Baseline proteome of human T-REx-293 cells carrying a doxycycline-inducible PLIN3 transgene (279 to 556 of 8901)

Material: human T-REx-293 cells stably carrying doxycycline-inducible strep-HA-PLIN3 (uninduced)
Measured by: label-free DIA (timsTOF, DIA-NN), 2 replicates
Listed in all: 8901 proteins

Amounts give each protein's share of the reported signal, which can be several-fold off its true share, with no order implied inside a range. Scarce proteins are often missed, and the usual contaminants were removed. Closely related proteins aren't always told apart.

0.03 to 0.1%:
AARS2 (Alanine--tRNA ligase, mitochondrial); ABCF2 (ATP-binding cassette sub-family F member 2); ACIN1 (Apoptotic chromatin condensation inducer in the nucleus); ACLY (ATP-citrate synthase); ACOT7 (Cytosolic acyl coenzyme A thioester hydrolase); ACTBL2 (Beta-actin-like protein 2); AHSA1 (Activator of 90 kDa heat shock protein ATPase homolog 1); AIFM1 (Apoptosis-inducing factor 1, mitochondrial); AK2 (Adenylate kinase 2, mitochondrial); AKR1A1 (Aldo-keto reductase family 1 member A1).
ALYREF (THO complex subunit 4); ANP32B (Acidic leucine-rich nuclear phosphoprotein 32 family member B); APRT (Adenine phosphoribosyltransferase); ARL6IP1 (ADP-ribosylation factor-like protein 6-interacting protein 1); ATAD3B/ATAD3A (ATPase family AAA domain-containing protein 3B); ATIC (Bifunctional purine biosynthesis protein ATIC); ATP1A1 (Sodium/potassium-transporting ATPase subunit alpha-1); ATP1B3 (Sodium/potassium-transporting ATPase subunit beta-3); ATP2A2 (Sarcoplasmic/endoplasmic reticulum calcium ATPase 2); ATP5F1C (ATP synthase F(1) complex subunit gamma, mitochondrial).
ATP5F1D (ATP synthase F(1) complex subunit delta, mitochondrial); ATP5MG (ATP synthase F(0) complex subunit g, mitochondrial); ATP5MK (ATP synthase F(0) complex subunit k, mitochondrial); ATP5PD (ATP synthase peripheral stalk subunit d, mitochondrial); ATP5PO (ATP synthase peripheral stalk subunit OSCP, mitochondrial); BCAP31 (B-cell receptor-associated protein 31); BCLAF1 (Bcl-2-associated transcription factor 1); BLMH (Bleomycin hydrolase); BRIX1 (Ribosome biogenesis protein BRX1 homolog); BSG (Basigin).
BUB3 (Mitotic checkpoint protein BUB3); CACYBP (Calcyclin-binding protein); CAND1 (Cullin-associated NEDD8-dissociated protein 1); CAP1 (Adenylyl cyclase-associated protein 1); CAPRIN1 (Caprin-1); CAPZA1 (F-actin-capping protein subunit alpha-1); CBX3 (Chromobox protein homolog 3); CC2D1A (Coiled-coil and C2 domain-containing protein 1A); CCT5 (T-complex protein 1 subunit epsilon); CHTOP (Chromatin target of PRMT1 protein).
CKMT1A (Creatine kinase U-type, mitochondrial); CLIC1 (Chloride intracellular channel protein 1); CLTCL1/CLTC (Clathrin heavy chain 2); CNPY2 (Protein canopy homolog 2); COPA (Coatomer subunit alpha); COX4I1 (Cytochrome c oxidase subunit 4 isoform 1, mitochondrial); CSE1L (Exportin-2); CSNK2A1 (Casein kinase II subunit alpha); CYB5R3 (NADH-cytochrome b5 reductase 3); DARS1 (Aspartate--tRNA ligase, cytoplasmic).
DAZAP1 (DAZ-associated protein 1); DCXR (L-xylulose reductase); DDOST (Dolichyl-diphosphooligosaccharide--protein glycosyltransferase 48 kDa subunit); DDX39B (Spliceosome RNA helicase DDX39B); DDX3X (ATP-dependent RNA helicase DDX3X); DDX5 (Probable ATP-dependent RNA helicase DDX5); DDX6 (Probable ATP-dependent RNA helicase DDX6); DEK (Protein DEK); DHX15 (ATP-dependent RNA helicase DHX15); DLD (Dihydrolipoyl dehydrogenase, mitochondrial).
DNAJA1 (DnaJ homolog subfamily A member 1); DUT (Deoxyuridine 5'-triphosphate nucleotidohydrolase, mitochondrial); DYNC1H1 (Cytoplasmic dynein 1 heavy chain 1); DYNLL1/DYNLL2 (Dynein light chain 1, cytoplasmic); ECH1 (Delta(3,5)-Delta(2,4)-dienoyl-CoA isomerase, mitochondrial); ECHS1 (Enoyl-CoA hydratase, mitochondrial); EEF1D (Elongation factor 1-delta); EFTUD2 (116 kDa U5 small nuclear ribonucleoprotein component); EIF1AX (Eukaryotic translation initiation factor 1A, X-chromosomal); EIF2S1 (Eukaryotic translation initiation factor 2 subunit 1).
EIF3A (Eukaryotic translation initiation factor 3 subunit A); EIF3B (Eukaryotic translation initiation factor 3 subunit B); EIF3E (Eukaryotic translation initiation factor 3 subunit E); EIF3F (Eukaryotic translation initiation factor 3 subunit F); EIF3G (Eukaryotic translation initiation factor 3 subunit G); EIF3I (Eukaryotic translation initiation factor 3 subunit I); EIF4A3 (Eukaryotic initiation factor 4A-III); EIF4G1 (Eukaryotic translation initiation factor 4 gamma 1); EIF4H (Eukaryotic translation initiation factor 4H); EIF5A (Eukaryotic translation initiation factor 5A-1).
EIF6 (Eukaryotic translation initiation factor 6); ELAVL1 (ELAV-like protein 1); EPRS1 (Bifunctional glutamate/proline--tRNA ligase); ERH (Enhancer of rudimentary homolog); ERP29 (Endoplasmic reticulum resident protein 29); ETF1 (Eukaryotic peptide chain release factor subunit 1); ETFA (Electron transfer flavoprotein subunit alpha, mitochondrial); ETFB (Electron transfer flavoprotein subunit beta); EZR (Ezrin); FHL1 (Four and a half LIM domains protein 1).
FKBP1A (Peptidyl-prolyl cis-trans isomerase FKBP1A); FKBP3 (Peptidyl-prolyl cis-trans isomerase FKBP3); FLNA (Filamin-A); FUS (RNA-binding protein FUS); G3BP1 (Ras GTPase-activating protein-binding protein 1); GANAB (Neutral alpha-glucosidase AB); GART (Trifunctional purine biosynthetic protein adenosine-3); GRPEL1 (GrpE protein homolog 1, mitochondrial); H2AZ1/H2AZ2 (Histone H2A.Z); H2BC11/H2BC17/H2BC20P/… (Histone H2B type 1-J).
HACD3 (Very-long-chain (3R)-3-hydroxyacyl-CoA dehydratase 3); HMGA1 (High mobility group protein HMG-I/HMG-Y); HNRNPH1 (Heterogeneous nuclear ribonucleoprotein H); HNRNPH3 (Heterogeneous nuclear ribonucleoprotein H3); HPRT1 (Hypoxanthine-guanine phosphoribosyltransferase); HSD17B10 (3-hydroxyacyl-CoA dehydrogenase type-2); HSD17B4 (Peroxisomal multifunctional enzyme type 2); HSPA4 (Heat shock 70 kDa protein 4); HSPH1 (Heat shock protein 105 kDa); IARS1 (Isoleucine--tRNA ligase, cytoplasmic).
IDH3A (Isocitrate dehydrogenase [NAD] subunit alpha, mitochondrial); IGF2BP1 (Insulin-like growth factor 2 mRNA-binding protein 1); IMMT (MICOS complex subunit MIC60); IMPDH2 (Inosine-5'-monophosphate dehydrogenase 2); IPO5 (Importin-5); KPNA2 (Importin subunit alpha-1); KRT18 (Keratin, type I cytoskeletal 18); LARS1 (Leucine--tRNA ligase, cytoplasmic); LBR (Delta(14)-sterol reductase LBR); LMNA (Prelamin-A/C).
LRPPRC (Leucine-rich PPR motif-containing protein, mitochondrial); LRRC59 (Leucine-rich repeat-containing protein 59); MAGOH/MAGOHB (Protein mago nashi homolog); MAPRE1 (Microtubule-associated protein RP/EB family member 1); MARCKS (Myristoylated alanine-rich C-kinase substrate); MAT2A (S-adenosylmethionine synthase isoform type-2); MCM3 (DNA replication licensing factor MCM3); MCM7 (DNA replication licensing factor MCM7); MKI67 (Proliferation marker protein Ki-67); MRPL12 (Large ribosomal subunit protein bL12m).
MT-CO2 (Cytochrome c oxidase subunit 2); MTHFD1 (C-1-tetrahydrofolate synthase, cytoplasmic); MVD (Diphosphomevalonate decarboxylase); MYBBP1A (Myb-binding protein 1A); MYH9 (Myosin-9); MYL12B/MYL12A (Myosin regulatory light chain 12B); NASP (Nuclear autoantigenic sperm protein); NDUFS3 (NADH dehydrogenase [ubiquinone] iron-sulfur protein 3, mitochondrial); NME2 (Nucleoside diphosphate kinase B); NOLC1 (Nucleolar and coiled-body phosphoprotein 1).
NSUN2 (RNA cytosine C(5)-methyltransferase NSUN2); NUBP2 (Cytosolic Fe-S cluster assembly factor NUBP2); NUDT21 (Cleavage and polyadenylation specificity factor subunit 5); OAT (Ornithine aminotransferase, mitochondrial); OXCT1 (Succinyl-CoA:3-ketoacid coenzyme A transferase 1, mitochondrial); PAFAH1B2 (Platelet-activating factor acetylhydrolase IB subunit alpha2); PAFAH1B3 (Platelet-activating factor acetylhydrolase IB subunit alpha1); PAICS (Bifunctional phosphoribosylaminoimidazole carboxylase/phosphoribosylaminoimidazole succinocarboxamide synthetase); PCBP3/PCBP1/PCBP2 (Poly(rC)-binding protein 3); PCMT1 (Protein-L-isoaspartate(D-aspartate) O-methyltransferase).
PDIA4 (Protein disulfide-isomerase A4); PDLIM1 (PDZ and LIM domain protein 1); PFDN2 (Prefoldin subunit 2); PFN2 (Profilin-2); PGAM5 (Serine/threonine-protein phosphatase PGAM5, mitochondrial); PGD (6-phosphogluconate dehydrogenase, decarboxylating); PGRMC1 (Membrane-associated progesterone receptor component 1); PIN4 (Peptidyl-prolyl cis-trans isomerase NIMA-interacting 4); PLD3 (5'-3' exonuclease PLD3); PLP2 (Proteolipid protein 2).
PNP (Purine nucleoside phosphorylase); PPA2 (Inorganic pyrophosphatase 2, mitochondrial); PPIF (Peptidyl-prolyl cis-trans isomerase F, mitochondrial); PPP1CC/PPP1CA/PPP1CB (Serine/threonine-protein phosphatase PP1-gamma catalytic subunit); PPP1R12C (Protein phosphatase 1 regulatory subunit 12C); PPP2CB/PPP2CA (Serine/threonine-protein phosphatase 2A catalytic subunit beta isoform); PPP2R1A (Serine/threonine-protein phosphatase 2A 65 kDa regulatory subunit A alpha isoform); PPP2R2A (Serine/threonine-protein phosphatase 2A 55 kDa regulatory subunit B alpha isoform); PRDX4 (Peroxiredoxin-4); PRKCSH (Glucosidase 2 subunit beta).
PRMT1 (Protein arginine N-methyltransferase 1); PSIP1 (PC4 and SFRS1-interacting protein); PSMA1 (Proteasome subunit alpha type-1); PSMA4 (Proteasome subunit alpha type-4); PSMA6 (Proteasome subunit alpha type-6); PSMA7 (Proteasome subunit alpha type-7); PSMB3 (Proteasome subunit beta type-3); PSMB5 (Proteasome subunit beta type-5); PSMC4 (26S proteasome regulatory subunit 6B); PSMC5 (26S proteasome regulatory subunit 8).
PSMD11 (26S proteasome non-ATPase regulatory subunit 11); PSME3 (Proteasome activator complex subunit 3); PTGES3 (Prostaglandin E synthase 3); PUF60 (Poly(U)-binding-splicing factor PUF60); QARS1 (Glutamine--tRNA ligase); RAB33B (Ras-related protein Rab-33B); RAB5C (Ras-related protein Rab-5C); RAB7A (Ras-related protein Rab-7a); RALY (RNA-binding protein Raly); RANGAP1 (Ran GTPase-activating protein 1).
RAP1B/RAP1A (Ras-related protein Rap-1b); RARS1 (Arginine--tRNA ligase, cytoplasmic); RBBP4 (Histone-binding protein RBBP4); RBM39 (RNA-binding protein 39); RBM8A (RNA-binding protein 8A); RBX1 (E3 ubiquitin-protein ligase RBX1); RCC1 (Regulator of chromosome condensation); RCC2 (Protein RCC2); REEP5 (Receptor expression-enhancing protein 5); RPA3 (Replication protein A 14 kDa subunit).
RPL18A (Large ribosomal subunit protein eL20); RPL21 (Large ribosomal subunit protein eL21); RPL31 (Large ribosomal subunit protein eL31); RPL34 (Large ribosomal subunit protein eL34); RPL37A (Large ribosomal subunit protein eL43); RPN1 (Dolichyl-diphosphooligosaccharide--protein glycosyltransferase subunit 1); RPN2 (Dolichyl-diphosphooligosaccharide--protein glycosyltransferase subunit 2); RPS17 (Small ribosomal subunit protein eS17); RPS21 (Small ribosomal subunit protein eS21); RPS5 (Small ribosomal subunit protein uS7).
RSL1D1 (Ribosomal L1 domain-containing protein 1); RUVBL1 (RuvB-like 1); RUVBL2 (RuvB-like 2); SARNP (SAP domain-containing ribonucleoprotein); SDHB (Succinate dehydrogenase [ubiquinone] iron-sulfur subunit, mitochondrial); SEC22B (Vesicle-trafficking protein SEC22b); SEC61B (Protein transport protein Sec61 subunit beta); SERPINH1 (Serpin H1); SF3A1 (Splicing factor 3A subunit 1); SF3B1 (Splicing factor 3B subunit 1).
SF3B3 (Splicing factor 3B subunit 3); SFXN1 (Sideroflexin-1); SLC1A5 (Neutral amino acid transporter B(0)); SLC3A2 (Amino acid transporter heavy chain SLC3A2); SMS (Spermine synthase); SND1 (Staphylococcal nuclease domain-containing protein 1); SNRNP200 (U5 small nuclear ribonucleoprotein 200 kDa helicase); SNRPA (U1 small nuclear ribonucleoprotein A); SNRPA1 (U2 small nuclear ribonucleoprotein A'); SNRPB2 (U2 small nuclear ribonucleoprotein B'').
SNRPC (U1 small nuclear ribonucleoprotein C); SNRPD1 (Small nuclear ribonucleoprotein Sm D1); SNRPF (Small nuclear ribonucleoprotein F); SOD2 (Superoxide dismutase [Mn], mitochondrial); SRM (Spermidine synthase); SRP72 (Signal recognition particle subunit SRP72); SRPRB (Signal recognition particle receptor subunit beta); SRRM2 (Serine/arginine repetitive matrix protein 2); SRSF2 (Serine/arginine-rich splicing factor 2); SRSF6 (Serine/arginine-rich splicing factor 6).
SRSF9 (Serine/arginine-rich splicing factor 9); SSB (Lupus La protein); SSR4 (Translocon-associated protein subunit delta); SSRP1 (FACT complex subunit SSRP1); STMN2 (Stathmin-2); STOML2 (Stomatin-like protein 2, mitochondrial); STRAP (Serine-threonine kinase receptor-associated protein); STUB1 (E3 ubiquitin-protein ligase CHIP); SUMO2 (Small ubiquitin-related modifier 2); SUMO3/SUMO2 (Small ubiquitin-related modifier 3).
SUPT16H (FACT complex subunit SPT16); TALDO1 (Transaldolase); TARDBP (TAR DNA-binding protein 43); TARS1 (Threonine--tRNA ligase 1, cytoplasmic); TBCB (Tubulin-folding cofactor B); TIMM50 (Mitochondrial import inner membrane translocase subunit TIM50); TMEM33 (Transmembrane protein 33); TOP1 (DNA topoisomerase 1); TOP2A (DNA topoisomerase 2-alpha); TPM3 (Tropomyosin alpha-3 chain).
TPM4 (Tropomyosin alpha-4 chain); TRA2B (Transformer-2 protein homolog beta); TSFM (Elongation factor Ts, mitochondrial); TUBA4B (Tubulin-like protein alpha-4B); TUBB2A/TUBB2B (Tubulin beta-2A chain); TUBB4B/TUBB2A/TUBB2B (Tubulin beta-4B chain); TXNDC5 (Thioredoxin domain-containing protein 5); UBE2N (Ubiquitin-conjugating enzyme E2 N); UBE2V1/UBE2V2 (Ubiquitin-conjugating enzyme E2 variant 1); UQCRC1 (Cytochrome b-c1 complex subunit 1, mitochondrial).
UQCRC2 (Cytochrome b-c1 complex subunit 2, mitochondrial); UQCRFS1 (Cytochrome b-c1 complex subunit Rieske, mitochondrial); VARS1 (Valine--tRNA ligase); VCL (Vinculin); XPO1 (Exportin-1); YWHAG (14-3-3 protein gamma); YWHAH (14-3-3 protein eta); ZNF207 (BUB3-interacting and GLEBS motif-containing protein ZNF207).